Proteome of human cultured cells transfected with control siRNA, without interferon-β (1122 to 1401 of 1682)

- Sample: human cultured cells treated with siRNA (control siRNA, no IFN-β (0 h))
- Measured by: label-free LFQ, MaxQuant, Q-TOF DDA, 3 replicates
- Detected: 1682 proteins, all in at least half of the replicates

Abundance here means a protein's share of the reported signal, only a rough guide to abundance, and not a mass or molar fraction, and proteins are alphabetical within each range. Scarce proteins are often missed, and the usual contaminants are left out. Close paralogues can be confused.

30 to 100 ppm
Gene name	Description
ABCC3	ATP-binding cassette sub-family C member 3
ABCD3	ATP-binding cassette sub-family D member 3
ACAA1	3-ketoacyl-CoA thiolase, peroxisomal
ACBD5	Acyl-CoA-binding domain-containing protein 5
ACOT7	Cytosolic acyl coenzyme A thioester hydrolase
ADAM10	Disintegrin and metalloproteinase domain-containing protein 10
ADSL	Adenylosuccinate lyase
AGFG1	Arf-GAP domain and FG repeat-containing protein 1
AIP	AH receptor-interacting protein
AK4	Adenylate kinase 4, mitochondrial
AP1M1	AP-1 complex subunit mu-1
API5	Apoptosis inhibitor 5
ARHGAP1	Rho GTPase-activating protein 1
ARHGEF1	Rho guanine nucleotide exchange factor 1
ARPC5	Actin-related protein 2/3 complex subunit 5
ARSL	Arylsulfatase L
ATAD1	Outer mitochondrial transmembrane helix translocase
ATAD3A/ATAD3B	ATPase family AAA domain-containing protein 3A
ATP6V1B2	V-type proton ATPase subunit B, brain isoform
BAG2	BAG family molecular chaperone regulator 2
BAG3	BAG family molecular chaperone regulator 3
BLMH	Bleomycin hydrolase
CAPG	Macrophage-capping protein
CAPN1	Calpain-1 catalytic subunit
CAPZA2	F-actin-capping protein subunit alpha-2
CARS1	Cysteine--tRNA ligase, cytoplasmic
CCAR1	Cell division cycle and apoptosis regulator protein 1
CD2AP	CD2-associated protein
CDC37	Hsp90 co-chaperone Cdc37
CELF1	CUGBP Elav-like family member 1
CHD4	Chromodomain-helicase-DNA-binding protein 4
CHMP2A	Charged multivesicular body protein 2a
CHMP5	Charged multivesicular body protein 5
CISD1	CDGSH iron-sulfur domain-containing protein 1
CLINT1	Clathrin interactor 1
CLPTM1	Putative lipid scramblase CLPTM1
CLUH	Clustered mitochondria protein homolog
CMPK1	UMP-CMP kinase
CNN3	Calponin-3
COA3	Cytochrome c oxidase assembly factor 3 homolog, mitochondrial
COA6	Cytochrome c oxidase assembly factor 6 homolog
COASY	Bifunctional coenzyme A synthase
COLGALT1	Procollagen galactosyltransferase 1
COPS2	COP9 signalosome complex subunit 2
COPS4	COP9 signalosome complex subunit 4
CPD	Carboxypeptidase D
CPNE3	Copine-3
CPPED1	Serine/threonine-protein phosphatase CPPED1
CRK	Adapter molecule crk
CSTF2	Cleavage stimulation factor subunit 2
CTBP2	C-terminal-binding protein 2
DBNL	Drebrin-like protein
DCTN1	Dynactin subunit 1
DDX19A	ATP-dependent RNA helicase DDX19A
DDX39A	ATP-dependent RNA helicase DDX39A
DDX42	ATP-dependent RNA helicase DDX42
DDX46	Probable ATP-dependent RNA helicase DDX46
DERL1	Derlin-1
DNAJA3	DnaJ homolog subfamily A member 3, mitochondrial
DNAJB11	DnaJ homolog subfamily B member 11
DSG2	Desmoglein-2
DTX3L	E3 ubiquitin-protein ligase DTX3L
DTYMK	Thymidylate kinase
DYNC1LI2	Cytoplasmic dynein 1 light intermediate chain 2
EBNA1BP2	Probable rRNA-processing protein EBP2
ECPAS	Proteasome adapter and scaffold protein ECM29
EEA1	Early endosome antigen 1
EEF1E1	Eukaryotic translation elongation factor 1 epsilon-1
EHD4	EH domain-containing protein 4
EIF1AX/EIF1AY	Eukaryotic translation initiation factor 1A, X-chromosomal
EIF2A	Eukaryotic translation initiation factor 2A
EIF3M	Eukaryotic translation initiation factor 3 subunit M
EML4	Echinoderm microtubule-associated protein-like 4
EPS8L2	Epidermal growth factor receptor kinase substrate 8-like protein 2
ERLIN2	Erlin-2
ERMP1	Endoplasmic reticulum metallopeptidase 1
ESYT2	Extended synaptotagmin-2
FAM162A	Protein FAM162A
FAM3C	Protein FAM3C
FEN1	Flap endonuclease 1
FERMT2	Fermitin family homolog 2
FLOT2	Flotillin-2
FN1	Fibronectin
GBP1	Guanylate-binding protein 1
GET3	ATPase GET3
GLG1	Golgi apparatus protein 1
GLRX5	Glutaredoxin-related protein 5, mitochondrial
GNAI1	Guanine nucleotide-binding protein G(i) subunit alpha-1
GNAS	Guanine nucleotide-binding protein G(s) subunit alpha isoforms short
GNPDA1	Glucosamine-6-phosphate deaminase 1
GOLGB1	Golgin subfamily B member 1
GPX1	Glutathione peroxidase 1
GSN	Gelsolin
HACD3	Very-long-chain (3R)-3-hydroxyacyl-CoA dehydratase 3
HARS1	Histidine--tRNA ligase, cytoplasmic
HCFC1	Host cell factor 1
HELZ2	3'-5' exoribonuclease HELZ2
HERC5	E3 ISG15--protein ligase HERC5
HEXB	Beta-hexosaminidase subunit beta
HK1	Hexokinase-1
HMOX2	Heme oxygenase 2
HSPA2	Heat shock-related 70 kDa protein 2
ICAM1	Intercellular adhesion molecule 1
IGF2R	Cation-independent mannose-6-phosphate receptor
IKBIP	Inhibitor of nuclear factor kappa-B kinase-interacting protein
ILK	Scaffold protein ILK
INF2	Inverted formin-2
IPO4	Importin-4
ISG20	Interferon-stimulated gene 20 kDa protein
ITPR3	Inositol 1,4,5-trisphosphate-gated calcium channel ITPR3
KGD4	Alpha-ketoglutarate dehydrogenase component 4
LACTB	Serine beta-lactamase-like protein LACTB, mitochondrial
LAMB1	Laminin subunit beta-1
LAMP1	Lysosome-associated membrane glycoprotein 1
LEMD2	LEM domain-containing protein 2
LRP1	Prolow-density lipoprotein receptor-related protein 1
LRRC47	Leucine-rich repeat-containing protein 47
LSM4	U6 snRNA-associated Sm-like protein LSm4
LYPLA1	Acyl-protein thioesterase 1
LYPLA2	Acyl-protein thioesterase 2
M6PR	Cation-dependent mannose-6-phosphate receptor
MACROH2A2	Core histone macro-H2A.2
MAP7	Ensconsin
MAVS	Mitochondrial antiviral-signaling protein
MBNL1	Muscleblind-like protein 1
MCM4	DNA replication licensing factor MCM4
MESD	LRP chaperone MESD
METAP1	Methionine aminopeptidase 1
MIA3	Transport and Golgi organization protein 1 homolog
MIX23	Protein MIX23
MOGS	Mannosyl-oligosaccharide glucosidase
MPRIP	Myosin phosphatase Rho-interacting protein
MRPL11	Large ribosomal subunit protein uL11m
MRPL13	Large ribosomal subunit protein uL13m
MRPL15	Large ribosomal subunit protein uL15m
MRPL39	Large ribosomal subunit protein mL39
MRPS7	Small ribosomal subunit protein uS7m
MSH6	DNA mismatch repair protein Msh6
MT-CO1	Cytochrome c oxidase subunit 1
MTREX	Exosome RNA helicase MTR4
MTX2	Metaxin-2
MYADM	Myeloid-associated differentiation marker
MYG1	MYG1 exonuclease
NAA10	N-alpha-acetyltransferase 10
NCLN	BOS complex subunit NCLN
NCSTN	Nicastrin
NDUFA10	NADH dehydrogenase [ubiquinone] 1 alpha subcomplex subunit 10, mitochondrial
NDUFA6	NADH dehydrogenase [ubiquinone] 1 alpha subcomplex subunit 6
NDUFAB1	Acyl carrier protein, mitochondrial
NDUFAF2	NADH dehydrogenase [ubiquinone] 1 alpha subcomplex assembly factor 2
NDUFB7	NADH dehydrogenase [ubiquinone] 1 beta subcomplex subunit 7
NDUFB8	NADH dehydrogenase [ubiquinone] 1 beta subcomplex subunit 8, mitochondrial
NDUFB9	NADH dehydrogenase [ubiquinone] 1 beta subcomplex subunit 9
NDUFS5	NADH dehydrogenase [ubiquinone] iron-sulfur protein 5
NDUFS6	NADH dehydrogenase [ubiquinone] iron-sulfur protein 6, mitochondrial
NFKB2	Nuclear factor NF-kappa-B p100 subunit
NHERF1	Na(+)/H(+) exchange regulatory cofactor NHE-RF1
NIP7	60S ribosome subunit biogenesis protein NIP7 homolog
NIPSNAP2	Protein NipSnap homolog 2
NOB1	RNA-binding protein NOB1
NSF	Vesicle-fusing ATPase
NUCB2	Nucleobindin-2
NUDT5	ADP-sugar pyrophosphatase
NUP155	Nuclear pore complex protein Nup155
NUP214	Nuclear pore complex protein Nup214
NUP98	Nuclear pore complex protein Nup98-Nup96
OASL	2'-5'-oligoadenylate synthase-like protein
OCIAD1	OCIA domain-containing protein 1
PABPC4	Polyadenylate-binding protein 4
PAFAH1B1	Platelet-activating factor acetylhydrolase IB subunit beta
PALLD	Palladin
PBDC1	Protein PBDC1
PCK2	Phosphoenolpyruvate carboxykinase [GTP], mitochondrial
PCNP	PEST proteolytic signal-containing nuclear protein
PCYOX1	Prenylcysteine oxidase 1
PDIA5	Protein disulfide-isomerase A5
PELP1	Proline-, glutamic acid- and leucine-rich protein 1
PES1	Pescadillo homolog
PFKL	ATP-dependent 6-phosphofructokinase, liver type
PFKM	ATP-dependent 6-phosphofructokinase, muscle type
PGAM5	Serine/threonine-protein phosphatase PGAM5, mitochondrial
PGM2L1	Glucose 1,6-bisphosphate synthase
PLOD1	Procollagen-lysine,2-oxoglutarate 5-dioxygenase 1
PLOD3	Multifunctional procollagen lysine hydroxylase and glycosyltransferase LH3
PLSCR1	Phospholipid scramblase 1
PLXNB2	Plexin-B2
PNN	Pinin
PNPO	Pyridoxine-5'-phosphate oxidase
POFUT1	GDP-fucose protein O-fucosyltransferase 1
PPIL1	Peptidyl-prolyl cis-trans isomerase-like 1
PPME1	Protein phosphatase methylesterase 1
PPP1CB	Serine/threonine-protein phosphatase PP1-beta catalytic subunit
PRKCA	Protein kinase C alpha type
PRMT5	Protein arginine N-methyltransferase 5
PRPF40A	Pre-mRNA-processing factor 40 homolog A
PRPF6	Pre-mRNA-processing factor 6
PRRC1	Protein PRRC1
PSMB7	Proteasome subunit beta type-7
PSMB8	Proteasome subunit beta type-8
PSMB9	Proteasome subunit beta type-9
PSPC1	Paraspeckle component 1
PTPN11	Tyrosine-protein phosphatase non-receptor type 11
PTRHD1	Putative peptidyl-tRNA hydrolase PTRHD1
RAB6A/RAB6B	Ras-related protein Rab-6A
RAD50	DNA repair protein RAD50
RBBP4	Histone-binding protein RBBP4
RBM4/RBM4B	RNA-binding protein 4
RDH11	Retinol dehydrogenase 11
RO60	RNA-binding protein RO60
ROCK2	Rho-associated protein kinase 2
RPRD1B	Regulation of nuclear pre-mRNA domain-containing protein 1B
RPS23	Small ribosomal subunit protein uS12
RPS6KA3	Ribosomal protein S6 kinase alpha-3
SCAMP3	Secretory carrier-associated membrane protein 3
SCARB1	Scavenger receptor class B member 1
SCFD1	Sec1 family domain-containing protein 1
SCRIB	Protein scribble homolog
SCRN1	Secernin-1
SDCBP	Syntenin-1
SDF4	45 kDa calcium-binding protein
SDSL	Serine dehydratase-like
SEC13	Protein SEC13 homolog
SEC23IP	SEC23-interacting protein
SEC61A1	Protein transport protein Sec61 subunit alpha isoform 1
SEC61B	Protein transport protein Sec61 subunit beta
SEL1L	Protein sel-1 homolog 1
SEPTIN11	Septin-11
SERPINB9	Serpin B9
SH3BGRL	Adapter SH3BGRL
SLC16A3	Monocarboxylate transporter 4
SLC27A2	Long-chain fatty acid transport protein 2
SLTM	SAFB-like transcription modulator
SMARCC2	SWI/SNF complex subunit SMARCC2
SMC1A	Structural maintenance of chromosomes protein 1A
SMS	Spermine synthase
SNRNP40	U5 small nuclear ribonucleoprotein 40 kDa protein
SNRPC	U1 small nuclear ribonucleoprotein C
SNRPG/SNRPGP15	Small nuclear ribonucleoprotein G
SNX2	Sorting nexin-2
SPAG9	C-Jun-amino-terminal kinase-interacting protein 4
SPCS2	Signal peptidase complex subunit 2
SRM	Spermidine synthase
SRP72	Signal recognition particle subunit SRP72
SRSF11	Serine/arginine-rich splicing factor 11
SRSF6	Serine/arginine-rich splicing factor 6
SSR4	Translocon-associated protein subunit delta
STAT2	Signal transducer and activator of transcription 2
STIM1	Stromal interaction molecule 1
STMN1	Stathmin
STT3B	Dolichyl-diphosphooligosaccharide--protein glycosyltransferase subunit STT3B
SUGT1	Protein SGT1 homolog
SUMF2	Inactive C-alpha-formylglycine-generating enzyme 2
TAP2	Antigen peptide transporter 2
TBRG4	FAST kinase domain-containing protein 4
TCERG1	Transcription elongation regulator 1
TICAM2/TMED7	TIR domain-containing adapter molecule 2
TIMM13	Mitochondrial import inner membrane translocase subunit Tim13
TIMM8A	Mitochondrial import inner membrane translocase subunit Tim8 A
TMED4	Transmembrane emp24 domain-containing protein 4
TMX1	Thioredoxin-related transmembrane protein 1
TOR1AIP1	Torsin-1A-interacting protein 1
TRIM21	E3 ubiquitin-protein ligase TRIM21
TRMT10C	tRNA methyltransferase 10 homolog C
TRMT112	Multifunctional methyltransferase subunit TRM112-like protein
TSR1	Pre-rRNA-processing protein TSR1 homolog
TUBB6	Tubulin beta-6 chain
TWF1	Twinfilin-1
TWF2	Twinfilin-2
U2SURP	U2 snRNP-associated SURP motif-containing protein
UBA6	Ubiquitin-like modifier-activating enzyme 6
UBAP2L	Ubiquitin-associated protein 2-like
UBE2I	SUMO-conjugating enzyme UBC9
UBE2Z	Ubiquitin-conjugating enzyme E2 Z
UGT1A7	UDP-glucuronosyltransferase 1A7
UPF1	Regulator of nonsense transcripts 1
USP9X	Ubiquitin carboxyl-terminal hydrolase 9X
VAMP3/VAMP2	Vesicle-associated membrane protein 3
VAPB	Vesicle-associated membrane protein-associated protein B/C
WBP11	WW domain-binding protein 11
WDR43	WD repeat-containing protein 43